ATP-dependent RNA helicase cyt-19, mitochondrial (cyt-19) in Neurospora crassa

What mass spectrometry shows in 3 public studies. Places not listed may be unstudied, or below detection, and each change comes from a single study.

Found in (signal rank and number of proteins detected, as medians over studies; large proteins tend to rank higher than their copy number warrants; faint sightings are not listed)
cultured cells	rank 190 of 3200 (2 studies, 110 to 270)
mycelium	rank 300 of 3600 (1 study)
conidia	rank 450 of 3600 (1 study)